Nuclear fraction compared with whole-cell lysate in rat INS-1E insulinoma cells [1-258 of 7240]

INS-1E rat insulinoma cells, a model of pancreatic beta cells, were fractionated, and the nuclear fraction is compared here with total cell lysate. Proteins higher in the nuclear fraction are concentrated in nuclei, and those lower are mainly cytosolic. The parent study examines TENT5-mediated readenylation of insulin mRNA, a process that acts on mRNA after nuclear export.

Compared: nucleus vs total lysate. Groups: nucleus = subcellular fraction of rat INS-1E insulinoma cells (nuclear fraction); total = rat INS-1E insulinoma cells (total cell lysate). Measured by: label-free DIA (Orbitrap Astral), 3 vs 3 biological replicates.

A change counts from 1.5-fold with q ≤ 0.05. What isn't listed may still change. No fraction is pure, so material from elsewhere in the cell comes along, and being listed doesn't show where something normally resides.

Of 9533 proteins compared, 3535 were higher and 3705 lower in “nucleus” than in “total”.

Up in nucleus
gene	name	fold	q
Cenpv	Centromere protein V	28-fold	3e-07
Dbn1	Drebrin	28-fold	1e-07
Clasrp	CLK4-associating serine/arginine rich protein	26-fold	4e-07
Pnisr	PNN interacting serine and arginine rich protein	24-fold	1e-07
Rsrc1	Serine/Arginine-related protein 53	23-fold	1e-07
Erh	Enhancer of rudimentary homolog	23-fold	1e-06
Nup133	Nuclear pore complex protein Nup133	22-fold	1e-07
Kmt5a	[histone H4]-lysine(20) N-methyltransferase	21-fold	6e-06
Scaf1	Splicing factor, arginine/serine-rich 19	21-fold	1e-07
Mcm3ap	Germinal-center associated nuclear protein	21-fold	1e-07
Nup107	Nuclear pore complex protein	20-fold	2e-07
Zfp800	Zinc finger protein 800	20-fold	2e-07
Nxf1	Nuclear RNA export factor 1	20-fold	1e-07
Rrp8	Ribosomal RNA-processing protein 8	20-fold	1e-07
Nxt1	NTF2-related export protein	20-fold	7e-07
Phrf1	PHD and RING finger domain-containing protein 1	20-fold	1e-07
Cox5a	Cytochrome c oxidase subunit 5A, mitochondrial	20-fold	2e-07
Zc3h18	Zinc finger CCCH domain-containing protein 18	19-fold	1e-06
Ndufb8	NADH dehydrogenase [ubiquinone] 1 beta subcomplex subunit 8, mitochondrial	19-fold	2e-07
LOC120102832	RNA-binding protein 12B-A-like	19-fold	1e-07
Zbtb4	Zinc finger and BTB domain-containing protein 4	19-fold	1e-07
Mad1l1	Mitotic arrest deficient 1 like 1	19-fold	1e-07
Coro2b	Coronin	19-fold	2e-07
Pphln1-ps1	Periphilin-1 C-terminal domain-containing protein	19-fold	4e-06
Utp3	Something about silencing protein 10	19-fold	2e-07
Nup37	Nucleoporin 37	18-fold	1e-07
Plekhg6	Pleckstrin homology and RhoGEF domain containing G6	18-fold	3e-07
Mphosph8	M-phase phosphoprotein 8	18-fold	2e-07
Nup160	Nucleoporin 160	18-fold	2e-07
Urb2	URB2 ribosome biogenesis homolog	18-fold	1e-07
Nup43	LOC683983 protein	18-fold	4e-07
Cdca2	Cell division cycle associated 2	18-fold	3e-07
Nup98	Nuclear pore complex protein Nup98-Nup96	18-fold	1e-07
Rbm12b	RNA binding motif protein 12B	18-fold	1e-07
Nop53	Ribosome biogenesis protein NOP53	17-fold	1e-07
Senp1	SUMO specific peptidase 1	17-fold	2e-07
Arhgap11a	Rho GTPase-activating protein 11A	17-fold	1e-07
C9h2orf88	Small membrane A-kinase anchor protein	17-fold	1e-06
Nup205	Nucleoporin 205	17-fold	2e-07
LOC134484029	PWWP domain containing 4	17-fold	1e-07
Ppp1r9a	Protein phosphatase 1, regulatory subunit 9A	17-fold	1e-07
Cebpz	CCAAT/enhancer-binding protein zeta	17-fold	2e-07
Lmo7	LIM domain 7	17-fold	1e-07
Ppm1d	Protein phosphatase, Mg2+/Mn2+ dependent, 1D	17-fold	1e-07
Rsrp1	Arginine/serine-rich protein 1	17-fold	3e-06
Nkap	NF-kappa-B-activating protein	16-fold	2e-07
Utp11	U3 small nucleolar RNA-associated protein 11	16-fold	1e-07
Myo1d	Unconventional myosin-Id	16-fold	3e-07
Utp20	UTP20 small subunit processome component	16-fold	1e-07
Nup210	Nuclear pore membrane glycoprotein 210	16-fold	2e-07
Arl6ip6	ADP-ribosylation factor-like protein 6-interacting protein 6	16-fold	1e-07
Ngdn	Neuroguidin	16-fold	6e-07
Nefl	Neurofilament light polypeptide	16-fold	1e-07
Svil	Supervillin	16-fold	1e-07
Cherp	Calcium homeostasis endoplasmic reticulum protein	16-fold	1e-07
Dapk1	Death-associated protein kinase 1	16-fold	2e-07
Usp42	Ubiquitin carboxyl-terminal hydrolase 42	16-fold	2e-07
Ina	Alpha-internexin	16-fold	1e-07
Dnmt3a	DNA (cytosine-5)-methyltransferase 3A	16-fold	1e-07
Emx1	Empty spiracles homeobox 1	16-fold	3e-06
Actn2	Actinin alpha 2	16-fold	5e-07
Coro2a	Coronin	16-fold	1e-07
Lima1	LIM domain and actin-binding protein 1	16-fold	1e-07
Prph	Peripherin	15-fold	2e-07
Nol8	Nucleolar protein 8	15-fold	1e-07
Ppp1r9b	Neurabin-2	15-fold	1e-07
Fhod3	Formin homology 2 domain containing 3	15-fold	2e-07
Noc2l	NOC2-like nucleolar associated transcriptional repressor	15-fold	1e-07
Nup88	Nuclear pore complex protein Nup88	15-fold	1e-07
Ankrd29	Ankyrin repeat domain 29	15-fold	2e-07
Glyr1	Cytokine-like nuclear factor N-PAC	15-fold	4e-07
Nop56	Nucleolar protein 56	15-fold	1e-07
Ftsj3	pre-rRNA 2'-O-ribose RNA methyltransferase FTSJ3	15-fold	2e-07
Rbm6	RNA binding motif protein 6	15-fold	1e-07
Specc1l	Cytospin-A	15-fold	3e-07
Arl6ip4	ADP-ribosylation factor-like protein 6-interacting protein 4	15-fold	2e-07
Efna3	Ephrin-A3	15-fold	1e-06
Gpatch8	G patch domain containing 8	15-fold	3e-07

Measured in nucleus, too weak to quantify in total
symbol	protein	replicates detected
Epop	Elongin BC and polycomb repressive complex 2 associated protein	3/3
Dlgap1	Disks large-associated protein 1	3/3
Zfp958	Arg3.1/Arc mRNA-binding zinc finger protein	3/3
Dlx2	Distal-less homeobox 2	3/3
Hsbp1	Heat shock factor-binding protein 1	3/3
Zfp773-ps1	Zinc finger protein 773, pseudogene 1	3/3
Ccdc30	Coiled-coil domain containing 30	3/3
Zfp136	Zinc finger protein 136	3/3
Lrrc75b	Leucine rich repeat containing 75B	3/3
Fsaf1	40S small subunit processome assembly factor 1	3/3
Zbtb38	Zinc finger and BTB domain-containing protein 38	3/3
Caprin2	Caprin family member 2	3/3
Pcnx1	Pecanex-like protein 1	3/3
Opcml	Opioid-binding protein/cell adhesion molecule	3/3
Zfp950l5	Zinc finger protein 950 like 5	3/3
Hoxc13	Homeobox C13	3/3
Zfp775	Zinc finger protein 775	3/3
Zfp709l1	Zinc finger protein 709-like 1	3/3
Tef	Thyrotroph embryonic factor	3/3
Pced1a	PC-esterase domain containing 1A	3/3
Pheta1	Sesquipedalian-1	3/3
Zfp77	Zinc finger protein 77	3/3
Zfp949	Zinc finger protein 949	3/3
Zfp472	Zinc finger protein 472	3/3

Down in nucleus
gene name	protein	fold	q
Pin4	Peptidyl-prolyl cis-trans isomerase	78-fold	4e-07
Gsto1	Glutathione S-transferase omega-1	74-fold	2e-07
Aldoc	Fructose-bisphosphate aldolase C	73-fold	1e-07
Taldo1	Transaldolase	62-fold	2e-07
Ube2t	Ubiquitin-conjugating enzyme E2 T	60-fold	3e-06
Sae1	SUMO-activating enzyme subunit 1	58-fold	2e-07
Acyp1	acylphosphatase	57-fold	2e-06
Ube2l3	E2 ubiquitin-conjugating enzyme	55-fold	2e-07
Tkt	Transketolase	55-fold	1e-07
Pgam1	Phosphoglycerate mutase 1	54-fold	1e-07
Tpi1	Triosephosphate isomerase	54-fold	1e-07
Akr1a1	Aldo-keto reductase family 1 member A1	52-fold	1e-07
Eno1-ps20	phosphopyruvate hydratase	52-fold	1e-06
Pafah1b3	Platelet-activating factor acetylhydrolase IB subunit alpha1	52-fold	1e-07
Cbr1	Carbonyl reductase [NADPH] 1	51-fold	1e-07
Dbi	Acyl-CoA-binding protein	51-fold	4e-07
Nudt3	Diphosphoinositol polyphosphate phosphohydrolase 1	51-fold	3e-06
Gpi	Glucose-6-phosphate isomerase	51-fold	2e-07
Pgk1	Phosphoglycerate kinase 1	50-fold	5e-07
Mif	Macrophage migration inhibitory factor	49-fold	1e-05
Pgm2	Phosphoglucomutase 2	49-fold	2e-07
Abracl	Costars family protein ABRACL	49-fold	1e-06
Fkbp1a	Peptidyl-prolyl cis-trans isomerase FKBP1A	48-fold	1e-06
LOC108352348	Glyceraldehyde-3-phosphate dehydrogenase	48-fold	1e-07
Eno2	Gamma-enolase	48-fold	5e-07
Lta4h	Leukotriene A-4 hydrolase	47-fold	4e-07
Hmgb1	High mobility group protein B1	47-fold	1e-06
Hprt1	Hypoxanthine-guanine phosphoribosyltransferase	47-fold	4e-07
Aldoa	Fructose-bisphosphate aldolase	47-fold	1e-07
Akr1b1	aldose reductase	47-fold	5e-07
Mdh1	Malate dehydrogenase, cytoplasmic	47-fold	1e-07
Ahcy	Adenosylhomocysteinase	46-fold	4e-07
Ppid	Peptidyl-prolyl cis-trans isomerase D	45-fold	1e-07
Dpp3	Dipeptidyl peptidase 3	44-fold	2e-07
Gstm7	Glutathione S-transferase Mu 7	44-fold	1e-07
Acat2	Acetyl-CoA acetyltransferase, cytosolic	43-fold	1e-07
Adh5	Alcohol dehydrogenase class-3	43-fold	5e-07
Fabp5	Fatty acid-binding protein 5	43-fold	4e-07
Pgm1	Phosphoglucomutase-1	42-fold	2e-07
Abhd14b	Putative protein-lysine deacylase ABHD14B	41-fold	1e-06
Cstb	Cystatin-B	41-fold	5e-06
Lcmt1	Leucine carboxyl methyltransferase 1	41-fold	6e-07
Arhgdia	Rho GDP-dissociation inhibitor 1	41-fold	4e-07
Acss2	Propionate--CoA ligase	41-fold	0.001
Cndp2	Cytosolic non-specific dipeptidase	41-fold	1e-07
Impa1	Inositol-1-monophosphatase	40-fold	4e-07
Tigar	Fructose-2,6-bisphosphatase TIGAR	40-fold	1e-07
Aprt	Adenine phosphoribosyltransferase	40-fold	3e-06
Itpa	Inosine triphosphate pyrophosphatase	40-fold	8e-07
Ppa1	inorganic diphosphatase	40-fold	1e-07
Rbbp9	Serine hydrolase RBBP9	40-fold	2e-05
Eno1	Alpha-enolase	39-fold	4e-07
Casp3	Caspase-3	39-fold	1e-06
Czib	CXXC motif containing zinc binding protein	39-fold	2e-05
Sfr1	Swi5-dependent recombination DNA repair protein 1 homolog	39-fold	2e-07
Nans	N-acetylneuraminate-9-phosphate synthase	39-fold	4e-07
Anxa5	Annexin A5	38-fold	3e-07
Cap1	Adenylyl cyclase-associated protein 1	38-fold	1e-07
Gdi1	Rab GDP dissociation inhibitor alpha	38-fold	2e-07
Cbr3	Carbonyl reductase [NADPH] 3	37-fold	1e-07
Wars1	Tryptophan--tRNA ligase, cytoplasmic	37-fold	2e-07
Uba1	Ubiquitin-like modifier-activating enzyme 1	37-fold	1e-07
Fdps	Farnesyl pyrophosphate synthase	37-fold	5e-07
Pfas	Phosphoribosylformylglycinamidine synthase	37-fold	2e-07
Pfn1	Profilin-1	37-fold	1e-07
Prtfdc1	Phosphoribosyl transferase domain containing 1	37-fold	1e-05
Cotl1	Coactosin-like protein	37-fold	1e-07
AC139642.2	Coiled-coil domain-containing protein 72	37-fold	7e-06
Txnrd1	Thioredoxin reductase 1, cytoplasmic	36-fold	1e-07
Cmpk1	UMP-CMP kinase	36-fold	1e-07
Shmt1	Serine hydroxymethyltransferase	36-fold	2e-07
Gdi2	Rab GDP dissociation inhibitor beta	36-fold	2e-07
Atic	Bifunctional purine biosynthesis protein ATIC	36-fold	2e-07
Gstm5	Glutathione S-transferase Mu 5	36-fold	3e-07
Qdpr	Dihydropteridine reductase	36-fold	1e-07
Pgls	6-phosphogluconolactonase	36-fold	3e-06
Pbld	Phenazine biosynthesis-like domain-containing protein	36-fold	3e-07
Crabp1	Cellular retinoic acid-binding protein 1	35-fold	5e-07

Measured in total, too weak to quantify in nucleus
gene	name	replicates detected
Thada	tRNA (32-2'-O)-methyltransferase regulator THADA	3/3
Klhl42	Kelch-like protein 42	3/3
Cyb5r4	Cytochrome b5 reductase 4	3/3
Otub2	ubiquitinyl hydrolase 1	3/3
Prmt7	Protein arginine N-methyltransferase 7	3/3
Natd1	Protein NATD1	3/3
Rpain	RPA-interacting protein	3/3
Otulin	ubiquitinyl hydrolase 1	3/3
Pycard	PYD and CARD domain containing	3/3
Cryz	Quinone oxidoreductase	3/3
Zbtb8os	Protein archease	3/3
Aamdc	Mth938 domain-containing protein	3/3
Dus2	tRNA-dihydrouridine(20) synthase	3/3
Fah	Fumarylacetoacetase	3/3
Gale	UDP-glucose 4-epimerase	3/3
Eef1akmt2	EEF1A lysine methyltransferase 2	3/3
Prorsd1	PrdX deacylase domain-containing protein 1	3/3
Ggact	Gamma-glutamylaminecyclotransferase	3/3
Fabp3	Fatty acid-binding protein, heart	3/3
Pygl	Glycogen phosphorylase, liver form	3/3
Map3k15	mitogen-activated protein kinase kinase kinase	3/3
Pold4	DNA polymerase delta 4, accessory subunit	3/3
Nt5c	5', 3'-nucleotidase, cytosolic	3/3
Apaf1	Apoptotic protease-activating factor 1	3/3
Tyw3	tRNA wybutosine-synthesizing protein 3 homolog	3/3
Ak6	Adenylate kinase isoenzyme 6	3/3
Fadd	FAS-associated death domain protein	3/3
Gdpgp1	GDP-D-glucose phosphorylase 1	3/3
Nanp	N-acylneuraminate-9-phosphatase	3/3
Pgm2l1	Phosphoglucomutase 2-like 1	3/3
Zfand6	AN1-type zinc finger protein 6	3/3
Arpp19	cAMP-regulated phosphoprotein 19	3/3
Maml3	Mastermind-like transcriptional coactivator 3	3/3
Smyd5	Protein-lysine N-trimethyltransferase SMYD5	3/3
Nr2c2ap	Nuclear receptor 2C2-associated protein	3/3
Elovl6	Very long chain fatty acid elongase 6	3/3
Dnal1	Dynein, axonemal, light chain 1	3/3
Ganc	Glucosidase, alpha	3/3
Adissp	Adipose-secreted signaling protein	3/3
Pea15	Astrocytic phosphoprotein PEA-15	3/3
Nudt1	Oxidized purine nucleoside triphosphate hydrolase	3/3
Galt	Galactose-1-phosphate uridylyltransferase	3/3
Mapda	Adenosine deaminase-like	3/3
Eef1akmt4	EEF1A lysine methyltransferase 4	3/3
Ag2	Uncharacterized protein C11orf96 homolog	3/3
Impa2	Inositol monophosphatase 2	3/3
Gclc	Glutamate--cysteine ligase catalytic subunit	3/3
Ada	Adenosine deaminase	3/3
Tppp	Tubulin polymerization-promoting protein	3/3
Setd6	N-lysine methyltransferase SETD6	3/3
Kdm8	JmjC domain-containing protein 5	3/3
Mns1	Meiosis-specific nuclear structural protein 1	3/3
Tppp3	Tubulin polymerization-promoting protein family member 3	3/3
Swap70	Switching B-cell complex subunit SWAP70	3/3
Padi2	Protein-arginine deiminase type-2	3/3
Ogfod1	Prolyl 3-hydroxylase OGFOD1	3/3
Akt3	non-specific serine/threonine protein kinase	3/3
Sergef	Secretion regulating guanine nucleotide exchange factor	3/3
Hmbs	Porphobilinogen deaminase	3/3
Pm20d2	Xaa-Arg dipeptidase	3/3
Fbxl3	F-box and leucine-rich repeat protein 3	3/3
Tyms	Thymidylate synthase	3/3
Nlrp1a	NACHT, LRR and PYD domains-containing protein 1a allele 1	3/3
Fsd1	Fibronectin type III and SPRY domain-containing protein 1	3/3
Thtpa	Thiamine-triphosphatase	3/3
Mknk1	MAP kinase-interacting serine/threonine-protein kinase 1	3/3
Tusc1	Tumor suppressor candidate 1	3/3
Frk	Tyrosine-protein kinase FRK	3/3
Mettl27	Methyltransferase like 27	3/3
Uba7	Ubiquitin-like modifier activating enzyme 7	3/3
Mea1	Male-enhanced antigen 1	3/3
Nsmaf	Neutral sphingomyelinase activation associated factor	3/3
Fpgt	Fucose-1-phosphate guanylyltransferase	3/3
Mthfr	Methylenetetrahydrofolate reductase	3/3
Phlpp1	PH domain leucine-rich repeat protein phosphatase 1	3/3
Mindy3	Ubiquitin carboxyl-terminal hydrolase MINDY	3/3
C1h15orf40	Similar to human chromosome 15 open reading frame 40, pseudogene 2	3/3
Mettl5	Methyltransferase-like protein 5	3/3

Nuclear pore components (Nup133, Nup107, Nup160, Nup37), the mRNA export factors Nxf1 and Nxt1, and serine/arginine-rich splicing proteins are among the most enriched, while glycolytic and other soluble enzymes are strongly depleted. A few mitochondrial respiratory chain subunits (Cox5a, Ndufb8) are also enriched, so the nuclear preparation is not free of mitochondria.